Title: HEATR3 (HEAT repeat containing 3), Chlorocebus sabaeus [A0A0D9QZB9]

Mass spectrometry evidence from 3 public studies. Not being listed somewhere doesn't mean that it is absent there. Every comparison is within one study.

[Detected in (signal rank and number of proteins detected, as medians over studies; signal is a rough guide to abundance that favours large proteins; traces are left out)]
- Vero E6 cells	no. 2200 of 5100 (2 studies, 1900 to 2500)
- Vero E6 cells (Chlorocebus sabaeus with Severe acute respiratory syndrome coronavirus 2)	no. 2300 of 5200 (2 studies, 1700 to 3000)
- COS-7 cells	no. 3400 of 7900 (1 study)